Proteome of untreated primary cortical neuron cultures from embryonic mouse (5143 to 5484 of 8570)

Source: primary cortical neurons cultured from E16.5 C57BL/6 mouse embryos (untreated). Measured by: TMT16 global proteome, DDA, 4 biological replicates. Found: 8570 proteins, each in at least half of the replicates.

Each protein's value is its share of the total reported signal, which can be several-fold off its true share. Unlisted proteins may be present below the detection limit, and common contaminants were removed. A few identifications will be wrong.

Symbol	Name	Share (ppm)
Fbxo42	F-box only protein 42	34
Q9D9H8	Mitochondrial protein C2orf69 homolog	34
Pofut2	GDP-fucose protein O-fucosyltransferase 2	34
Mrpl54	Large ribosomal subunit protein mL54	34
Ccdc85a	Coiled-coil domain-containing protein 85A	34
Clvs2	Clavesin-2	34
Amacr	Alpha-methylacyl-CoA racemase	34
Lyplal1	Lysophospholipase-like protein 1	34
Mdc1	Mediator of DNA damage checkpoint protein 1	34
Pdzrn3	E3 ubiquitin-protein ligase PDZRN3	34
Hspg2	Basement membrane-specific heparan sulfate proteoglycan core protein	34
Rrp9	U3 small nucleolar RNA-interacting protein 2	34
Pde4a	3',5'-cyclic-AMP phosphodiesterase 4A	34
Lrfn3	Leucine-rich repeat and fibronectin type-III domain-containing protein 3	34
Hsd17b11	Estradiol 17-beta-dehydrogenase 11	34
Rab11fip4	Rab11 family-interacting protein 4	34
Mvb12a	Multivesicular body subunit 12A	34
Focad	Focadhesin	34
Abhd17c	Alpha/beta hydrolase domain-containing protein 17C	34
Adamts5	A disintegrin and metalloproteinase with thrombospondin motifs 5	34
Anxa1	Annexin A1	34
Srsf10	Serine/arginine-rich splicing factor 10	34
Dok4	Docking protein 4	34
Armc1	Armadillo repeat-containing protein 1	34
Dennd4a	DENN domain containing 4A	34
Dcp1b	mRNA-decapping enzyme 1B	34
Nudt18	8-oxo-dGDP phosphatase NUDT18	34
Khdc4	KH homology domain-containing protein 4	34
Bcl10	B-cell lymphoma/leukemia 10	34
Heca	Hdc homolog, cell cycle regulator	34
Rad54l2	Helicase ARIP4	34
Ubap1	Ubiquitin-associated protein 1	34
Tdg	G/T mismatch-specific thymine DNA glycosylase	34
Pold1	DNA polymerase delta catalytic subunit	34
Adamts1	A disintegrin and metalloproteinase with thrombospondin motifs 1	34
Lrrn3	Leucine-rich repeat neuronal protein 3	34
Thoc3	THO complex subunit 3	34
Gpd1	Glycerol-3-phosphate dehydrogenase [NAD(+)], cytoplasmic	34
Rgs14	Regulator of G-protein signaling 14	34
Tyro3	Tyrosine-protein kinase receptor TYRO3	34
Rrm1	Ribonucleoside-diphosphate reductase large subunit	34
Cbr4	3-oxoacyl-[acyl-carrier-protein] reductase	34
Arrb2	Beta-arrestin-2	34
Kctd8	BTB/POZ domain-containing protein KCTD8	34
Atp5f1d	ATP synthase F(1) complex subunit delta, mitochondrial	34
Lpgat1	Acyl-CoA:lysophosphatidylglycerol acyltransferase 1	34
Parva	Alpha-parvin	34
Zfp62	Zinc finger protein 62	34
Rmc1	Regulator of MON1-CCZ1 complex	34
Mast2	Microtubule-associated serine/threonine-protein kinase 2	33
Hacd2	Very-long-chain (3R)-3-hydroxyacyl-CoA dehydratase 2	33
Riox1	Ribosomal oxygenase 1	33
Tpm2	Tropomyosin beta chain	33
Rem2	GTP-binding protein REM 2	33
Arhgef6	Rho guanine nucleotide exchange factor 6	33
Kti12	Protein KTI12 homolog	33
Doc2a	Double C2-like domain-containing protein alpha	33
Zmiz1	Zinc finger MIZ domain-containing protein 1	33
Yrdc	Threonylcarbamoyl-AMP synthase	33
Ptpn4	Tyrosine-protein phosphatase non-receptor type 4	33
Map3k5	Mitogen-activated protein kinase kinase kinase 5	33
Ubxn2b	UBX domain-containing protein 2B	33
Taf9b	Transcription initiation factor TFIID subunit 9B	33
Fxn	Frataxin, mitochondrial	33
Ube3b	Ubiquitin-protein ligase E3B	33
Slc30a3	Probable proton-coupled zinc antiporter SLC30A3	33
Unc13b	Protein unc-13 homolog B	33
Morf4l2	Mortality factor 4-like protein 2	33
Nop16	Nucleolar protein 16	33
Ep300	Histone acetyltransferase p300	33
Xkr7	XK-related protein 7	33
Capn10	Calpain-10	33
Ddrgk1	DDRGK domain-containing protein 1	33
Adam11	Disintegrin and metalloproteinase domain-containing protein 11	33
Smyd3	Histone-lysine N-methyltransferase SMYD3	33
Angel2	Protein angel homolog 2	33
Utp4	U3 small nucleolar RNA-associated protein 4 homolog	33
Ppie	Peptidyl-prolyl cis-trans isomerase E	33
Vps54	Vacuolar protein sorting-associated protein 54	33
Mmp17	Matrix metalloproteinase-17	33
Bcan	Brevican core protein	33
Lrch1	Leucine-rich repeat and calponin homology domain-containing protein 1	33
Cyth1	Cytohesin-1	33
Ikbkg	NF-kappa-B essential modulator	33
Gale	UDP-glucose 4-epimerase	33
Gpx7	Glutathione peroxidase 7	33
Nubpl	Iron-sulfur cluster transfer protein NUBPL	33
Uprt	Uracil phosphoribosyltransferase homolog	33
Cnot7	CCR4-NOT transcription complex subunit 7	33
Kcnq5	Potassium voltage-gated channel subfamily KQT member 5	33
Inpp5b	Type II inositol 1,4,5-trisphosphate 5-phosphatase	33
Rapgef6	Rap guanine nucleotide exchange factor (GEF) 6	33
Myof	Myoferlin	33
Sdf2l1	Stromal cell-derived factor 2-like protein 1	33
Crot	Peroxisomal carnitine O-octanoyltransferase	33
Ccnk	Cyclin-K	33
Rab9a	Ras-related protein Rab-9A	33
Tomm20	Mitochondrial import receptor subunit TOM20 homolog	33
Ift81	Intraflagellar transport protein 81 homolog	33
Dut	Deoxyuridine 5'-triphosphate nucleotidohydrolase	33
Swap70	Switch-associated protein 70	33
B3glct	Beta-1,3-glucosyltransferase	33
Pcmtd2	Protein-L-isoaspartate O-methyltransferase domain-containing protein 2	33
Srf	Serum response factor	33
Tbl1x	F-box-like/WD repeat-containing protein TBL1X	33
Usp22	Ubiquitin carboxyl-terminal hydrolase 22	33
Dguok	Deoxyguanosine kinase, mitochondrial	33
Scap	Sterol regulatory element-binding protein cleavage-activating protein	33
Sik2	Serine/threonine-protein kinase SIK2	33
Rnf31	E3 ubiquitin-protein ligase RNF31	33
Map2k7	Dual specificity mitogen-activated protein kinase kinase 7	33
Uqcc1	Ubiquinol-cytochrome c reductase complex assembly factor 1	33
Brcc3	Lys-63-specific deubiquitinase BRCC36	33
Arl15	ADP-ribosylation factor-like protein 15	33
Lyrm2	LYR motif-containing protein 2	33
Tpd52l1	Tumor protein D53	33
Sirt3	NAD-dependent protein deacetylase sirtuin-3	33
Cacnb4	Voltage-dependent L-type calcium channel subunit beta-4	33
Gorasp1	Golgi reassembly-stacking protein 1	33
Zkscan1	Zinc finger protein with KRAB and SCAN domains 1	33
Zbtb21	Zinc finger and BTB domain containing 21	33
Cactin	Splicing factor Cactin	33
Mapk8ip2	C-Jun-amino-terminal kinase-interacting protein 2	33
Daxx	Death domain-associated protein 6	33
Slc4a3	Anion exchange protein 3	33
Rab40c	Ras-related protein Rab-40C	33
Ptk7	Inactive tyrosine-protein kinase 7	33
Urod	Uroporphyrinogen decarboxylase	33
Mast4	Microtubule-associated serine/threonine-protein kinase 4	32
Tmem68	DGAT1/2-independent enzyme synthesizing storage lipids	32
Nhp2	H/ACA ribonucleoprotein complex subunit 2	32
Gosr2	Golgi SNAP receptor complex member 2	32
Cntnap4	Contactin-associated protein-like 4	32
Bri3bp	BRI3-binding protein	32
Esyt1	Extended synaptotagmin-1	32
Atp5mk	ATP synthase F(0) complex subunit k, mitochondrial	32
Mrpl18	Large ribosomal subunit protein uL18m	32
Ankrd63	Ankyrin repeat domain-containing protein 63	32
Nkiras1	NF-kappa-B inhibitor-interacting Ras-like protein 1	32
Rbfa	Putative ribosome-binding factor A, mitochondrial	32
Dglucy	D-glutamate cyclase, mitochondrial	32
Ddx47	Probable ATP-dependent RNA helicase DDX47	32
Nbr1	Next to BRCA1 gene 1 protein	32
Mrpl4	Large ribosomal subunit protein uL4m	32
Rab34	Ras-related protein Rab-34	32
Slirp	SRA stem-loop-interacting RNA-binding protein, mitochondrial	32
Rbm3	RNA-binding protein 3	32
Znrd2	Protein ZNRD2	32
Rgs7bp	Regulator of G-protein signaling 7-binding protein	32
Zftraf1	Zinc finger TRAF-type-containing protein 1	32
Klhl9	Kelch-like protein 9	32
Pnma8c	PNMA family member 8C	32
Nphp4	Nephrocystin-4	32
Git2	GIT ArfGAP 2	32
Chrm4	Muscarinic acetylcholine receptor M4	32
Enpp5	Ectonucleotide pyrophosphatase/phosphodiesterase family member 5	32
Fam76a	Protein FAM76A	32
Ssbp3	Single-stranded DNA-binding protein 3	32
Bnip3l	BCL2/adenovirus E1B 19 kDa protein-interacting protein 3-like	32
Ctu2	Cytoplasmic tRNA 2-thiolation protein 2	32
Rnf34	E3 ubiquitin-protein ligase RNF34	32
Vps13b	Intermembrane lipid transfer protein VPS13B	32
Adat3	Probable inactive tRNA-specific adenosine deaminase-like protein 3	32
Itprip	Inositol 1,4,5-trisphosphate receptor-interacting protein	32
Leo1	RNA polymerase-associated protein LEO1	32
Haghl	Hydroxyacylglutathione hydrolase-like protein	32
Nudt3	Diphosphoinositol polyphosphate phosphohydrolase 1	32
Snrpg	Small nuclear ribonucleoprotein G	32
Aamdc	Mth938 domain-containing protein	32
Rc3h1	Roquin-1	32
Spata2	Spermatogenesis-associated protein 2	32
Zhx3	Zinc fingers and homeoboxes protein 3	32
Cisd2	CDGSH iron-sulfur domain-containing protein 2	32
Acsf2	Medium-chain acyl-CoA ligase ACSF2, mitochondrial	32
Sco1	Protein SCO1 homolog, mitochondrial	32
Nt5m	5'(3')-deoxyribonucleotidase, mitochondrial	32
Clcn5	H(+)/Cl(-) exchange transporter 5	32
Ntrk3	NT-3 growth factor receptor	32
Cnot4	CCR4-NOT transcription complex subunit 4	32
Stat5b/Stat5a	Signal transducer and activator of transcription 5B	32
Naa12	N-terminal amino-acid N(alpha)-acetyltransferase NatA	32
Pcdhb9	Protocadherin beta 9	32
Cuedc1	CUE domain-containing protein 1	32
Slc17a7	Vesicular glutamate transporter 1	32
Pcbp4	Poly(rC)-binding protein 4	32
Eci1	Enoyl-CoA delta isomerase 1, mitochondrial	32
Snrpe	Small nuclear ribonucleoprotein E	32
Csnk1e	Casein kinase I isoform epsilon	32
Adamts17	ADAM metallopeptidase with thrombospondin type 1 motif 17	32
Apoo	MICOS complex subunit Mic26	32
Romo1	Reactive oxygen species modulator 1	32
Ttc17	Tetratricopeptide repeat protein 17	32
Sh2d5	SH2 domain-containing protein 5	31
Ercc2	General transcription and DNA repair factor IIH helicase subunit XPD	31
Frs3	Fibroblast growth factor receptor substrate 3	31
Lrrc24	Leucine-rich repeat-containing protein 24	31
Fbxo38	F-box only protein 38	31
Agpat5	1-acyl-sn-glycerol-3-phosphate acyltransferase epsilon	31
Pcdha12	Protocadherin alpha 12	31
Shmt1	Serine hydroxymethyltransferase, cytosolic	31
Mif	Macrophage migration inhibitory factor	31
Cdr2l	Cerebellar degeneration-related protein 2-like	31
Cox7a2l	Cytochrome c oxidase subunit 7A2-like, mitochondrial	31
Ip6k1	Inositol hexakisphosphate kinase 1	31
Atf6b	Cyclic AMP-dependent transcription factor ATF-6 beta	31
1700025G04Rik	Uncharacterized protein C1orf21 homolog	31
Sh2d3c	SH2 domain-containing protein 3C	31
Zscan18	Zinc finger and SCAN domain containing 18	31
Mblac1	Metallo-beta-lactamase domain-containing protein 1	31
Maneal	Glycoprotein endo-alpha-1,2-mannosidase-like protein	31
Ring1	E3 ubiquitin-protein ligase RING1	31
Tbc1d17	TBC1 domain family member 17	31
Gtdc1	tRNA-queuosine alpha-mannosyltransferase	31
Chuk	Inhibitor of nuclear factor kappa-B kinase subunit alpha	31
Hypk	Huntingtin-interacting protein K	31
Saraf	Store-operated calcium entry-associated regulatory factor	31
Arnt2	Aryl hydrocarbon receptor nuclear translocator 2	31
Mical1	[F-actin]-monooxygenase MICAL1	31
Commd8	COMM domain-containing protein 8	31
Zc3h12c	Probable ribonuclease ZC3H12C	31
Yars1	Tyrosine--tRNA ligase, cytoplasmic	31
Mthfd2l	Bifunctional methylenetetrahydrofolate dehydrogenase/cyclohydrolase 2, mitochondrial	31
Ahdc1	Transcription factor Gibbin	31
Zc3h6	Zinc finger CCCH domain-containing protein 6	31
Phrf1	PHD and RING finger domain-containing protein 1	31
Asic1	Acid-sensing ion channel 1	31
Ext1	Exostosin-1	31
Poglut2	Protein O-glucosyltransferase 2	31
Abt1	Activator of basal transcription 1	31
Pus7	Pseudouridylate synthase 7 homolog	31
Dennd10	DENN domain-containing protein 10	31
Gabra4	Gamma-aminobutyric acid receptor subunit alpha-4	31
Rbmx2	RNA-binding motif protein, X-linked 2	31
Stambpl1	AMSH-like protease	31
Suz12	Polycomb protein Suz12	31
Nanp	N-acylneuraminate-9-phosphatase	31
Usf2	Upstream stimulatory factor 2	31
Rnf11	RING finger protein 11	31
Camk2n2	Calcium/calmodulin-dependent protein kinase II inhibitor 2	31
Itpk1	Inositol-tetrakisphosphate 1-kinase	31
R3hdm1	R3H domain containing 1	31
Blvrb	Flavin reductase (NADPH)	31
Tbc1d25	TBC1 domain family member 25	31
Ppwd1	Peptidylprolyl isomerase domain and WD repeat-containing protein 1	31
Ppp1cc	Serine/threonine-protein phosphatase PP1-gamma catalytic subunit	31
Sdhaf2	Succinate dehydrogenase assembly factor 2, mitochondrial	31
Rab23	Ras-related protein Rab-23	31
Def8	Differentially expressed in FDCP 8	31
Tma16	Translation machinery-associated protein 16	31
Pdcd4	Programmed cell death protein 4	31
Ube2r2	Ubiquitin-conjugating enzyme E2 R2	31
Ppp1r3e	Protein phosphatase 1 regulatory subunit 3E	31
Taf6	Transcription initiation factor TFIID subunit 6	31
Zfyve16	Zinc finger FYVE domain-containing protein 16	31
Rnf13	E3 ubiquitin-protein ligase RNF13	31
Arid4a	AT-rich interactive domain-containing protein 4A	31
Tmem33	Transmembrane protein 33	31
D8Ertd738e	Leydig cell tumor 10 kDa protein homolog	31
Nup35	Nucleoporin NUP35	31
Kcna4	Potassium voltage-gated channel subfamily A member 4	31
2900026A02Rik	RIKEN cDNA 2900026A02 gene	31
Gfod2	Glucose-fructose oxidoreductase domain-containing protein 2	31
Kirrel3	Kin of IRRE-like protein 3	31
Ankrd34b	Ankyrin repeat domain-containing protein 34B	31
Slc25a53	Solute carrier family 25, member 53	31
Marf1	Meiosis regulator and mRNA stability factor 1	31
Mast3	Microtubule-associated serine/threonine-protein kinase 3	31
Tmem132e	Transmembrane protein 132E	31
Rere	Arginine-glutamic acid dipeptide repeats protein	31
Ccnl1	Cyclin-L1	31
Mrps16	Small ribosomal subunit protein bS16m	30
Ptprg	Receptor-type tyrosine-protein phosphatase gamma	30
H2ac21	Histone H2A type 2-B	30
Pcnx3	Pecanex-like protein 3	30
Nkapd1	NKAP domain containing 1	30
Iah1	Isoamyl acetate-hydrolyzing esterase 1 homolog	30
Ube2e1	Ubiquitin-conjugating enzyme E2 E1	30
Znhit6	Box C/D snoRNA protein 1	30
Atg12	Ubiquitin-like protein ATG12	30
Slc12a9	Solute carrier family 12 member 9	30
Trip4	Activating signal cointegrator 1	30
Hemk2	Methyltransferase HEMK2	30
Cdk5r2	Cyclin-dependent kinase 5 activator 2	30
Ppp2r2c	Serine/threonine-protein phosphatase 2A 55 kDa regulatory subunit B gamma isoform	30
Dtd1	D-aminoacyl-tRNA deacylase 1	30
Kiaa2013	Uncharacterized protein KIAA2013	30
Tgfb1i1	Transforming growth factor beta-1-induced transcript 1 protein	30
Nsa2	Ribosome biogenesis protein NSA2 homolog	30
Erg28	Ergosterol biosynthetic protein 28 homolog	30
Slc9a7	Sodium/hydrogen exchanger 7	30
Ciz1	CDKN1A interacting zinc finger protein 1	30
Sdhc	Succinate dehydrogenase cytochrome b560 subunit, mitochondrial	30
Mcrs1	Microspherule protein 1	30
Ntpcr	Cancer-related nucleoside-triphosphatase homolog	30
St3gal2	CMP-N-acetylneuraminate-beta-galactosamide-alpha-2,3-sialyltransferase 2	30
Mt2	Metallothionein-2	30
Casd1	N-acetylneuraminate (7)9-O-acetyltransferase	30
Astn2	Astrotactin-2	30
Ddx59	Probable ATP-dependent RNA helicase DDX59	30
Dusp3	Dual specificity protein phosphatase 3	30
Nsg2	Neuronal vesicle trafficking-associated protein 2	30
Tbc1d1	TBC1 domain family member 1	30
Eif4e2	Eukaryotic translation initiation factor 4E type 2	30
Pcdhga3	Protocadherin gamma A3	30
Mkln1	Muskelin	30
Aldh1a3	Retinaldehyde dehydrogenase 3	30
Kat8	Histone acetyltransferase KAT8	30
Adat2	tRNA-specific adenosine deaminase 2	30
Ddhd1	Phospholipase DDHD1	30
Zbtb11	Zinc finger and BTB domain-containing protein 11	30
Miga2	Mitoguardin 2	30
Pcdhgc5	Protocadherin gamma-C5	30
Spire2	Protein spire homolog 2	30
Exosc2	Exosome complex component RRP4	30
Nrn1	Neuritin	30
Aasdhppt	L-aminoadipate-semialdehyde dehydrogenase-phosphopantetheinyl transferase	30
Neto1	Neuropilin and tolloid-like protein 1	30
Siah1a	E3 ubiquitin-protein ligase SIAH1A	30
Phc2	Polyhomeotic-like protein 2	30
Dok5	Docking protein 5	30
Atg13	Autophagy-related protein 13	30
Sema4f	Semaphorin-4F	30
Cgref1	Cell growth regulator with EF hand domain protein 1	30
Sall2	Sal-like protein 2	30
Nub1	NEDD8 ultimate buster 1	30
Col25a1	Collagen alpha-1(XXV) chain	30
Rfx1	MHC class II regulatory factor RFX1	30
Kyat1	Kynurenine--oxoglutarate transaminase 1	30
Ing4	Inhibitor of growth protein 4	30
Krit1	Krev interaction trapped protein 1	30
Pwp2	Periodic tryptophan protein 2 homolog	30
Lsg1	Large subunit GTPase 1 homolog	30
Ppp1r14b	Protein phosphatase 1 regulatory subunit 14B	30
Tpgs1	Tubulin polyglutamylase complex subunit 1	30
Sf3b5	Splicing factor 3B subunit 5	30
Rgn	Regucalcin	30
Lrfn4	Leucine-rich repeat and fibronectin type-III domain-containing protein 4	30
Znf518b	Zinc finger protein 518B	30
Gatd1	Glutamine amidotransferase-like class 1 domain-containing protein 1	30
Tmem263	Transmembrane protein 263	30
Ap3s2	AP-3 complex subunit sigma-2	30
Dpy19l3	Protein C-mannosyl-transferase DPY19L3	30